Proteome of gonadal white adipose tissue from chow-fed male C57BL/6J mice (rows 1–349 of 1049)

Whole gonadal (epididymal) white adipose tissue was taken from male C57BL/6J mice kept on standard chow and analysed by label-free proteomics. These lean animals served as the reference for mice made obese on a high-fat diet, in a study of how fat tissue and its vesicles communicate with pancreatic beta cells.

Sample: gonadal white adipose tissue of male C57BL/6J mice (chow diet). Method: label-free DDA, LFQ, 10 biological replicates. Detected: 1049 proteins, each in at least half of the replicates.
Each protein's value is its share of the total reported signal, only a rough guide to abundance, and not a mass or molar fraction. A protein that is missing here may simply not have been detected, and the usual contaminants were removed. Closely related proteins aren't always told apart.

1. Alb Albumin: 19%
2. Aoc3 Amine oxidase [copper-containing] 3: 15%
3. Anxa2 Annexin A2: 3.2%
4. Ca3 Carbonic anhydrase 3: 3.2%
5. Hbb-b1 Hemoglobin subunit beta-1: 3%
6. Fbn1 Fibrillin-1: 2.8%
7. Fabp4 Fatty acid-binding protein, adipocyte: 2%
8. Col6a1 Collagen alpha-1(VI) chain: 2%, found in 9 of 10
9. Cd36 Platelet glycoprotein 4: 1.7%
10. Tf Serotransferrin: 1.4%
11. Atp5f1b ATP synthase F(1) complex catalytic subunit beta, mitochondrial: 1.4%
12. Anxa6 Annexin: 1.4%
13. Serpina3k Serine protease inhibitor A3K: 1.3%
14. Anxa5 Annexin A5: 1.1%
15. Hba Hemoglobin subunit alpha: 1.1%
16. Cavin1 Caveolae-associated protein 1: 1%
17. Col6a3 Collagen, type VI, alpha 3: 0.91%, found in 7 of 10
18. Actg1 Actin, cytoplasmic 2: 0.88%
19. Ces1d Carboxylesterase 1D: 0.88%
20. Apoa1 Apolipoprotein A-I: 0.73%
21. Cav1 Caveolin-1: 0.62%
22. Col6a2 Collagen alpha-2(VI) chain: 0.61%, found in 5 of 10
23. Lgals1 Galectin-1: 0.58%
24. Dbi Acyl-CoA-binding protein: 0.55%, found in 5 of 10
25. Cyb5a Cytochrome b5: 0.54%
26. Serpina1b Alpha-1-antitrypsin 1-2: 0.49%
27. Cav2 Caveolin-2: 0.48%
28. Anxa1 Annexin A1: 0.46%
29. Pzp Pregnancy zone protein: 0.45%
30. Mvp Major vault protein: 0.42%
31. Calr Calreticulin: 0.36%
32. Hpx Hemopexin: 0.35%
33. Hspa5 Endoplasmic reticulum chaperone BiP: 0.32%
34. Ahsg Alpha-2-HS-glycoprotein: 0.29%, found in 9 of 10
35. Aldh2 Aldehyde dehydrogenase, mitochondrial: 0.28%
36. Atp5f1a ATP synthase F(1) complex subunit alpha, mitochondrial: 0.28%
37. Vim Vimentin: 0.28%
38. Mcam Cell surface glycoprotein MUC18: 0.27%
39. Ahnak AHNAK nucleoprotein: 0.27%
40. Ehd2 EH domain-containing protein 2: 0.26%
41. Ldha L-lactate dehydrogenase A chain: 0.26%
42. H4c1 Histone H4: 0.25%
43. Acsl1 Long-chain-fatty-acid--CoA ligase 1: 0.25%
44. Mdh2 Malate dehydrogenase, mitochondrial: 0.25%
45. C3 Complement C3: 0.25%
46. Tkt Transketolase: 0.24%
47. Fasn Fatty acid synthase: 0.24%
48. Lrp1 Prolow-density lipoprotein receptor-related protein 1: 0.24%, found in 9 of 10
49. Man2b1 Lysosomal alpha-mannosidase: 0.23%, found in 5 of 10
50. Uqcrc1 Cytochrome b-c1 complex subunit 1, mitochondrial: 0.22%
51. Ppia Peptidyl-prolyl cis-trans isomerase A: 0.21%
52. Sod1 Superoxide dismutase [Cu-Zn]: 0.21%, found in 5 of 10
53. Rps27a Ubiquitin-ribosomal protein eS31 fusion protein: 0.2%
54. Serpina1e Alpha-1-antitrypsin 1-5: 0.2%, found in 9 of 10
55. Cat Catalase: 0.19%
56. Pc Pyruvate carboxylase, mitochondrial: 0.19%
57. Cyp2e1 Cytochrome P450 2E1: 0.19%, found in 9 of 10
58. Ighm Immunoglobulin heavy constant mu: 0.19%
59. Fga Fibrinogen alpha chain: 0.19%
60. Aco2 Aconitate hydratase, mitochondrial: 0.18%
61. Mgll Monoglyceride lipase: 0.18%
62. P4hb Protein disulfide-isomerase: 0.18%
63. Mug1 Murinoglobulin-1: 0.18%
64. Apmap Adipocyte plasma membrane-associated protein: 0.18%, found in 9 of 10
65. Eno1 Alpha-enolase: 0.18%, found in 8 of 10
66. Prdx6 Peroxiredoxin-6: 0.17%
67. Lamc1 Laminin subunit gamma-1: 0.17%
68. Fgb Fibrinogen beta chain: 0.17%
69. Tmem43 Transmembrane protein 43: 0.17%, found in 9 of 10
70. Gstm1 Glutathione S-transferase Mu 1: 0.16%
71. Prdx1 Peroxiredoxin-1: 0.16%
72. Aldh6a1 Methylmalonate-semialdehyde/malonate-semialdehyde dehydrogenase [acylating], mitochondrial: 0.16%
73. Gsn Gelsolin: 0.15%
74. Mdh1 Malate dehydrogenase, cytoplasmic: 0.14%
75. Gstm2 Glutathione S-transferase Mu 2: 0.14%
76. Cp Ceruloplasmin: 0.14%
77. Pdia3 Protein disulfide-isomerase A3: 0.14%
78. H2-D1 H-2 class I histocompatibility antigen, D-B alpha chain: 0.13%, found in 9 of 10
79. Plin1 Perilipin-1: 0.13%
80. Hsp90b1 Endoplasmin: 0.13%
81. Cyb5r3 NADH-cytochrome b5 reductase 3: 0.13%
82. Adipoq Adiponectin: 0.12%
83. Fgg Fibrinogen gamma chain: 0.12%
84. Gc Vitamin D-binding protein: 0.12%
85. Igkc Immunoglobulin kappa constant: 0.12%, found in 9 of 10
86. Cavin3 Caveolae-associated protein 3: 0.12%
87. Serpina1c/Serpina1a Alpha-1-antitrypsin 1-3: 0.12%
88. Cfd Complement factor D: 0.12%
89. Tpi1 Triosephosphate isomerase: 0.12%, found in 9 of 10
90. Gapdh Glyceraldehyde-3-phosphate dehydrogenase: 0.11%
91. Calm3/Calm2/Calm1 Calmodulin-3: 0.11%, found in 9 of 10
92. Hist1h2bp/H2bc12/H2bc4/… Histone H2B type 1-P: 0.11%
93. Aldh1a7 Aldehyde dehydrogenase, cytosolic 1: 0.11%
94. Ces1f Carboxylesterase 1F: 0.11%
95. Hspa8 Heat shock cognate 71 kDa protein: 0.11%
96. Me1 NADP-dependent malic enzyme: 0.11%
97. Canx Calnexin: 0.11%, found in 9 of 10
98. H2ac7/H2ac8/H2ac6/… Histone H2A type 1-D: 0.11%
99. Glul Glutamine synthetase: 0.11%, found in 5 of 10
100. Ctsd Cathepsin D: 0.11%
101. Ces1c Carboxylesterase 1C: 0.11%
102. Gpd1 Glycerol-3-phosphate dehydrogenase [NAD(+)], cytoplasmic: 0.1%
103. Kng1 Kininogen-1: 0.1%, found in 5 of 10
104. Mgst1 Microsomal glutathione S-transferase 1: 0.1%, found in 5 of 10
105. Pkm Pyruvate kinase PKM: 0.1%
106. Ca2 Carbonic anhydrase 2: 0.1%, found in 5 of 10
107. Cavin2 Caveolae-associated protein 2: 0.1%
108. Acadl Long-chain specific acyl-CoA dehydrogenase, mitochondrial: 0.098%
109. Prdx5 Peroxiredoxin-5, mitochondrial: 0.098%
110. Idh1 Isocitrate dehydrogenase [NADP] cytoplasmic: 0.098%
111. Pon3 Serum paraoxonase/lactonase 3: 0.096%, found in 9 of 10
112. Actc1/Acta2/Acta1/… Actin, alpha cardiac muscle 1: 0.095%
113. Nid1 Nidogen-1: 0.094%
114. Pgd 6-phosphogluconate dehydrogenase, decarboxylating: 0.093%, found in 9 of 10
115. Cyb5b Cytochrome b5 type B: 0.093%
116. Anxa4 Annexin A4: 0.092%
117. Uqcrc2 Cytochrome b-c1 complex subunit 2, mitochondrial: 0.092%
118. Ywhab 14-3-3 protein beta/alpha: 0.091%
119. Gstz1 Maleylacetoacetate isomerase: 0.091%
120. Myh9 Myosin-9: 0.089%
121. Apoa4 Apolipoprotein A-IV: 0.088%
122. Dpep1 Dipeptidase 1: 0.088%, found in 9 of 10
123. Lnpep Leucyl-cystinyl aminopeptidase: 0.088%, found in 5 of 10
124. Vcp Transitional endoplasmic reticulum ATPase: 0.088%, found in 9 of 10
125. Lamb1 Laminin subunit beta-1: 0.087%
126. H6pd GDH/6PGL endoplasmic bifunctional protein: 0.086%
127. Rpn1 Dolichyl-diphosphooligosaccharide--protein glycosyltransferase subunit 1: 0.086%, found in 9 of 10
128. Tuba1a/Tuba1b/Tuba1c/… Tubulin alpha-1A chain: 0.083%
129. Sncg Gamma-synuclein: 0.083%, found in 5 of 10
130. Pgm1 Phosphoglucomutase-1: 0.083%, found in 5 of 10
131. Serpinc1 Antithrombin-III: 0.083%, found in 9 of 10
132. Vdac1 Non-selective voltage-gated ion channel VDAC1: 0.082%, found in 9 of 10
133. Selenbp1 Methanethiol oxidase: 0.081%, found in 5 of 10
134. Myo1c Unconventional myosin-Ic: 0.081%
135. Ywhaz 14-3-3 protein zeta/delta: 0.081%
136. Enpep Glutamyl aminopeptidase: 0.081%
137. Ywhae 14-3-3 protein epsilon: 0.078%
138. Rpn2 Dolichyl-diphosphooligosaccharide--protein glycosyltransferase subunit 2: 0.078%, found in 9 of 10
139. Prxl2a Peroxiredoxin-like 2A: 0.078%, found in 6 of 10
140. Ctsb Cathepsin B: 0.078%
141. Mup8 Major urinary protein 5: 0.077%, found in 5 of 10
142. Ywhag 14-3-3 protein gamma: 0.075%, found in 5 of 10
143. Pygb Glycogen phosphorylase, brain form: 0.074%
144. Art3 Ecto-ADP-ribosyltransferase 3: 0.074%, found in 5 of 10
145. Sypl1 Synaptophysin-like protein 1: 0.073%, found in 5 of 10
146. Glud1 Glutamate dehydrogenase 1, mitochondrial: 0.073%
147. Anxa3 Annexin A3: 0.072%
148. Etfa Electron transfer flavoprotein subunit alpha, mitochondrial: 0.072%
149. Lama4 Laminin subunit alpha-4: 0.07%
150. Apoe Apolipoprotein E: 0.07%, found in 9 of 10
151. Prdx2 Peroxiredoxin-2: 0.07%
152. Eef1a1 Elongation factor 1-alpha 1: 0.069%
153. Pfn1 Profilin-1: 0.068%
154. Hsp90ab1 Heat shock protein HSP 90-beta: 0.068%
155. Cox5a Cytochrome c oxidase subunit 5A, mitochondrial: 0.067%, found in 5 of 10
156. Dlat Dihydrolipoyllysine-residue acetyltransferase component of pyruvate dehydrogenase complex, mitochondrial: 0.067%
157. Gsta3 Glutathione S-transferase A3: 0.067%, found in 5 of 10
158. Pdia4 Protein disulfide-isomerase A4: 0.064%
159. Etfb Electron transfer flavoprotein subunit beta: 0.061%
160. Calu Calumenin: 0.059%, found in 9 of 10
161. Gstp1/Gstp2 Glutathione S-transferase P 1: 0.059%, found in 8 of 10
162. Acadm Medium-chain specific acyl-CoA dehydrogenase, mitochondrial: 0.058%
163. Ighg2b Immunoglobulin heavy constant gamma 2B: 0.058%
164. Psap Prosaposin: 0.057%
165. Rtn4 Reticulon-4: 0.057%, found in 9 of 10
166. Sptan1 Spectrin alpha chain, non-erythrocytic 1: 0.057%
167. Pgam1 Phosphoglycerate mutase 1: 0.057%, found in 9 of 10
168. Ganab Neutral alpha-glucosidase AB: 0.056%
169. Taldo1 Transaldolase: 0.055%, found in 5 of 10
170. Atp2b4 Plasma membrane calcium-transporting ATPase 4: 0.055%
171. Fh Fumarate hydratase, mitochondrial: 0.054%
172. Lamb2 Laminin subunit beta-2: 0.054%
173. Itgb1 Integrin beta-1: 0.054%, found in 9 of 10
174. Akr1b1 Aldo-keto reductase family 1 member B1: 0.054%, found in 5 of 10
175. Lum Lumican: 0.053%, found in 5 of 10
176. Bcap31 B-cell receptor-associated protein 31: 0.053%, found in 5 of 10
177. Gnaq Guanine nucleotide-binding protein G(q) subunit alpha: 0.053%, found in 5 of 10
178. Pebp1 Phosphatidylethanolamine-binding protein 1: 0.052%, found in 5 of 10
179. Hspa9 Stress-70 protein, mitochondrial: 0.052%
180. Tubb4b Tubulin beta-4B chain: 0.052%
181. Inmt Indolethylamine N-methyltransferase: 0.052%, found in 9 of 10
182. Atp1a1 Sodium/potassium-transporting ATPase subunit alpha-1: 0.051%
183. Slc1a5 Neutral amino acid transporter B(0): 0.051%
184. Hspd1 60 kDa heat shock protein, mitochondrial: 0.05%
185. Cd81 CD81 antigen: 0.05%, found in 5 of 10
186. Tmt1a Methyltransferase like 7A1: 0.05%, found in 8 of 10
187. M6pr Cation-dependent mannose-6-phosphate receptor: 0.049%, found in 5 of 10
188. Hadha Trifunctional enzyme subunit alpha, mitochondrial: 0.047%
189. Esyt1 Extended synaptotagmin-1: 0.046%, found in 9 of 10
190. Cdh13 Cadherin-13: 0.046%, found in 5 of 10
191. Asph Aspartyl/asparaginyl beta-hydroxylase: 0.046%, found in 9 of 10
192. Aldh1l1 Cytosolic 10-formyltetrahydrofolate dehydrogenase: 0.045%
193. Pcyox1 Prenylcysteine oxidase 1: 0.045%, found in 6 of 10
194. Dpp4 Dipeptidyl peptidase 4: 0.045%
195. Bsg Basigin: 0.044%
196. Adh1 Alcohol dehydrogenase 1: 0.044%
197. Aldh1a1 Aldehyde dehydrogenase 1A1: 0.044%, found in 5 of 10
198. Myl6 Myosin light polypeptide 6: 0.043%, found in 9 of 10
199. Atp5pd ATP synthase peripheral stalk subunit d, mitochondrial: 0.043%
200. Gnb2 Guanine nucleotide-binding protein G(I)/G(S)/G(T) subunit beta-2: 0.043%, found in 9 of 10
201. Sort1 Sortilin: 0.042%, found in 5 of 10
202. Slc25a5 ADP/ATP translocase 2: 0.042%
203. Serpinh1 Serpin H1: 0.041%
204. Fabp5 Fatty acid-binding protein 5: 0.041%, found in 6 of 10
205. Entpd2 Ectonucleoside triphosphate diphosphohydrolase 2: 0.04%, found in 5 of 10
206. Lgals3bp Galectin-3-binding protein: 0.04%, found in 9 of 10
207. Nme2 Nucleoside diphosphate kinase B: 0.04%, found in 5 of 10
208. Dpysl2 Dihydropyrimidinase-related protein 2: 0.039%
209. Gdi2 Rab GDP dissociation inhibitor beta: 0.039%
210. Msn Moesin: 0.039%
211. Gpi Glucose-6-phosphate isomerase: 0.039%, found in 5 of 10
212. Dld Dihydrolipoyl dehydrogenase, mitochondrial: 0.039%
213. Actn4 Alpha-actinin-4: 0.039%
214. Hsd17b12 Very-long-chain 3-oxoacyl-CoA reductase: 0.039%, found in 5 of 10
215. Acox1 Peroxisomal acyl-coenzyme A oxidase 1: 0.038%
216. Gnb1 Guanine nucleotide-binding protein G(I)/G(S)/G(T) subunit beta-1: 0.038%
217. Vdac2 Non-selective voltage-gated ion channel VDAC2: 0.038%
218. Aldoa Fructose-bisphosphate aldolase A: 0.038%
219. Ppa1 Inorganic pyrophosphatase: 0.038%, found in 5 of 10
220. G6pdx Glucose-6-phosphate 1-dehydrogenase X: 0.037%
221. Cyc1 Cytochrome c1, heme protein, mitochondrial: 0.037%, found in 8 of 10
222. Serpinb6 Serpin B6: 0.037%
223. Gnai2 Guanine nucleotide-binding protein G(i) subunit alpha-2: 0.037%
224. Serpina1d Alpha-1-antitrypsin 1-4: 0.037%, found in 5 of 10
225. Eci1 Enoyl-CoA delta isomerase 1, mitochondrial: 0.037%
226. Itga7 Integrin alpha-7: 0.037%, found in 5 of 10
227. Ogdh 2-oxoglutarate dehydrogenase complex component E1: 0.036%
228. Cfl1 Cofilin-1: 0.036%, found in 5 of 10
229. Prkcsh Glucosidase 2 subunit beta: 0.036%, found in 9 of 10
230. Anpep Aminopeptidase N: 0.035%, found in 7 of 10
231. Maob Amine oxidase [flavin-containing] B: 0.035%, found in 9 of 10
232. Prdx4 Peroxiredoxin-4: 0.035%
233. Ttr Transthyretin: 0.035%, found in 9 of 10
234. H2-K1/H2-D1 H-2 class I histocompatibility antigen, K-B alpha chain: 0.035%, found in 5 of 10
235. Cltc Clathrin heavy chain 1: 0.035%
236. Ighg1 Ig gamma-1 chain C region secreted form: 0.035%, found in 5 of 10
237. Xdh Xanthine dehydrogenase/oxidase: 0.035%
238. Igf2r Cation-independent mannose-6-phosphate receptor: 0.035%, found in 5 of 10
239. Bcat2 Branched-chain-amino-acid aminotransferase, mitochondrial: 0.035%, found in 5 of 10
240. Pdia6 Protein disulfide-isomerase A6: 0.035%, found in 9 of 10
241. Ech1 Delta(3,5)-Delta(2,4)-dienoyl-CoA isomerase, mitochondrial: 0.035%
242. Acaa2 3-ketoacyl-CoA thiolase, mitochondrial: 0.034%
243. Nid2 Nidogen-2: 0.034%
244. Cox4i1 Cytochrome c oxidase subunit 4 isoform 1, mitochondrial: 0.034%, found in 9 of 10
245. Tpm3 Tropomyosin alpha-3 chain: 0.034%, found in 8 of 10
246. Phb1 Prohibitin 1: 0.034%, found in 7 of 10
247. Ivd Isovaleryl-CoA dehydrogenase, mitochondrial: 0.034%
248. Prdx3 Thioredoxin-dependent peroxide reductase, mitochondrial: 0.033%
249. Hnrnpa2b1 Heterogeneous nuclear ribonucleoproteins A2/B1: 0.033%, found in 5 of 10
250. Pon2 Serum paraoxonase/arylesterase 2: 0.033%, found in 5 of 10
251. Anxa7 Annexin A7: 0.033%
252. Akr1a1 Aldo-keto reductase family 1 member A1: 0.033%, found in 6 of 10
253. Atp6v1b2 V-type proton ATPase subunit B, brain isoform: 0.032%
254. S100a11 Protein S100-A11: 0.032%
255. Cd47 Leukocyte surface antigen CD47: 0.031%, found in 5 of 10
256. Atp6v1a V-type proton ATPase catalytic subunit A: 0.031%
257. Tmed9 Transmembrane emp24 domain-containing protein 9: 0.031%, found in 5 of 10
258. Oxct1 Succinyl-CoA:3-ketoacid coenzyme A transferase 1, mitochondrial: 0.031%, found in 7 of 10
259. Pgrmc2 Membrane-associated progesterone receptor component 2: 0.031%, found in 5 of 10
260. Tmem109 Voltage-gated monoatomic cation channel TMEM109: 0.031%, found in 5 of 10
261. Ugt1a6b UDP-glucuronosyltransferase: 0.03%, found in 5 of 10
262. Park7 Parkinson disease protein 7 homolog: 0.03%, found in 5 of 10
263. Atp5me ATP synthase F(0) complex subunit e, mitochondrial: 0.03%, found in 5 of 10
264. Cd34 Hematopoietic progenitor cell antigen CD34: 0.03%
265. Cs Citrate synthase, mitochondrial: 0.03%
266. Lamp1 Lysosome-associated membrane glycoprotein 1: 0.03%
267. Wdr1 WD repeat-containing protein 1: 0.03%, found in 5 of 10
268. Nucb1 Nucleobindin-1: 0.029%, found in 9 of 10
269. Reep5 Receptor expression-enhancing protein 5: 0.029%, found in 9 of 10
270. Ssr1 Translocon-associated protein subunit alpha: 0.029%, found in 5 of 10
271. Atp5po ATP synthase peripheral stalk subunit OSCP, mitochondrial: 0.029%
272. Ddost Dolichyl-diphosphooligosaccharide--protein glycosyltransferase 48 kDa subunit: 0.029%, found in 9 of 10
273. Idh2 Isocitrate dehydrogenase [NADP], mitochondrial: 0.029%
274. Apoa2 Apolipoprotein A-II: 0.029%, found in 7 of 10
275. Plin4 Perilipin-4: 0.029%
276. Sdha Succinate dehydrogenase [ubiquinone] flavoprotein subunit, mitochondrial: 0.028%
277. Gpd2 Glycerol-3-phosphate dehydrogenase, mitochondrial: 0.028%, found in 5 of 10
278. Por NADPH--cytochrome P450 reductase: 0.028%
279. Arhgdia Rho GDP-dissociation inhibitor 1: 0.028%, found in 8 of 10
280. Adh5 Alcohol dehydrogenase class-3: 0.028%, found in 5 of 10
281. Ndufs1 NADH-ubiquinone oxidoreductase 75 kDa subunit, mitochondrial: 0.028%
282. Npr3 Atrial natriuretic peptide receptor 3: 0.028%, found in 9 of 10
283. Hsd11b1 11-beta-hydroxysteroid dehydrogenase 1: 0.028%, found in 9 of 10
284. Crip1 Cysteine-rich protein 1: 0.027%, found in 5 of 10
285. Arf1/Arf3/Arf2 ADP-ribosylation factor 1: 0.027%
286. Ahcy Adenosylhomocysteinase: 0.027%, found in 5 of 10
287. Acads Short-chain specific acyl-CoA dehydrogenase, mitochondrial: 0.026%
288. Ywhaq 14-3-3 protein theta: 0.026%
289. Gpx1 Glutathione peroxidase 1: 0.026%, found in 8 of 10
290. Ermp1 Endoplasmic reticulum metallopeptidase 1: 0.026%, found in 5 of 10
291. Fah Fumarylacetoacetase: 0.026%, found in 5 of 10
292. Tmed2 Transmembrane emp24 domain-containing protein 2: 0.026%, found in 5 of 10
293. Txn Thioredoxin: 0.026%, found in 6 of 10
294. Itga6 Integrin alpha-6: 0.026%, found in 5 of 10
295. Eef2 Elongation factor 2: 0.026%, found in 5 of 10
296. Tmed10 Transmembrane emp24 domain-containing protein 10: 0.025%, found in 9 of 10
297. Esd S-formylglutathione hydrolase: 0.025%, found in 5 of 10
298. Mtco2 Cytochrome c oxidase subunit 2: 0.025%, found in 5 of 10
299. Tpm4 Tropomyosin alpha-4 chain: 0.025%, found in 5 of 10
300. Acly ATP-citrate synthase: 0.024%
301. Nptn Neuroplastin: 0.024%, found in 9 of 10
302. Myof Myoferlin: 0.024%, found in 5 of 10
303. Rpl6 Large ribosomal subunit protein eL6: 0.024%, found in 9 of 10
304. Ckb Creatine kinase B-type: 0.024%, found in 5 of 10
305. Dhdh Trans-1,2-dihydrobenzene-1,2-diol dehydrogenase: 0.024%, found in 5 of 10
306. Uggt1 UDP-glucose:glycoprotein glucosyltransferase 1: 0.024%, found in 9 of 10
307. Emc1 ER membrane protein complex subunit 1: 0.024%, found in 5 of 10
308. Ca4 Carbonic anhydrase 4: 0.024%, found in 5 of 10
309. Pcca Propionyl-CoA carboxylase alpha chain, mitochondrial: 0.024%
310. Slc3a2 Amino acid transporter heavy chain SLC3A2: 0.023%, found in 5 of 10
311. Cfb Complement factor B: 0.023%, found in 5 of 10
312. Hsd17b4 Peroxisomal multifunctional enzyme type 2: 0.023%
313. Blvrb Flavin reductase (NADPH): 0.023%, found in 5 of 10
314. Lta4h Leukotriene A-4 hydrolase: 0.023%, found in 5 of 10
315. Lama2 Laminin subunit alpha-2: 0.023%
316. Uqcrfs1 Cytochrome b-c1 complex subunit Rieske, mitochondrial: 0.023%, found in 5 of 10
317. Pdha1 Pyruvate dehydrogenase E1 component subunit alpha, somatic form, mitochondrial: 0.023%
318. Cndp2 Cytosolic non-specific dipeptidase: 0.023%, found in 5 of 10
319. Psma5 Proteasome subunit alpha type-5: 0.022%, found in 9 of 10
320. Ak2 Adenylate kinase 2, mitochondrial: 0.022%
321. Rps3 Small ribosomal subunit protein uS3: 0.022%, found in 9 of 10
322. Pgk1 Phosphoglycerate kinase 1: 0.022%, found in 7 of 10
323. C4b Complement C4-B: 0.022%
324. Cd163 Scavenger receptor cysteine-rich type 1 protein M130: 0.022%, found in 5 of 10
325. Eif5a/Eif5a2 Eukaryotic translation initiation factor 5A-1: 0.022%, found in 5 of 10
326. Hadh Hydroxyacyl-coenzyme A dehydrogenase, mitochondrial: 0.021%, found in 9 of 10
327. Atic Bifunctional purine biosynthesis protein ATIC: 0.021%, found in 5 of 10
328. Ighg3 Ig gamma-3 chain C region: 0.021%, found in 5 of 10
329. Sptbn1 Spectrin beta chain, non-erythrocytic 1: 0.021%
330. Lpl Lipoprotein lipase: 0.021%, found in 5 of 10
331. Parp4 Protein mono-ADP-ribosyltransferase PARP4: 0.021%, found in 5 of 10
332. Kdsr 3-ketodihydrosphingosine reductase: 0.021%, found in 5 of 10
333. Gpt Alanine aminotransferase 1: 0.021%, found in 5 of 10
334. Hp Haptoglobin: 0.021%
335. Csad Cysteine sulfinic acid decarboxylase: 0.021%, found in 5 of 10
336. F13a1 Coagulation factor XIII A chain: 0.021%, found in 5 of 10
337. Pdhb Pyruvate dehydrogenase E1 component subunit beta, mitochondrial: 0.021%, found in 8 of 10
338. Mlec Malectin: 0.02%, found in 5 of 10
339. Rpl18 Large ribosomal subunit protein eL18: 0.02%, found in 9 of 10
340. Tmed7 Transmembrane emp24 domain-containing protein 7: 0.02%, found in 5 of 10
341. Scp2 Sterol carrier protein 2: 0.02%, found in 8 of 10
342. Lap3 Cytosol aminopeptidase: 0.02%, found in 5 of 10
343. Flot2 Flotillin-2: 0.02%, found in 5 of 10
344. Rras Ras-related protein R-Ras: 0.02%, found in 9 of 10
345. Pnp Purine nucleoside phosphorylase: 0.02%, found in 5 of 10
346. Fcgrt IgG receptor FcRn large subunit p51: 0.02%, found in 5 of 10
347. Npc2 NPC intracellular cholesterol transporter 2: 0.02%
348. Cisd1 CDGSH iron-sulfur domain-containing protein 1: 0.019%, found in 9 of 10
349. Hspa4 Heat shock 70 kDa protein 4: 0.019%, found in 5 of 10

Adipocyte and fat-tissue proteins such as amine oxidase AOC3, FABP4, CD36, caveolins, Cavin1 and collagen VI chains rank high. Albumin, hemoglobin, transferrin and apolipoprotein A-I near the top come from plasma and blood retained in this well-vascularised tissue.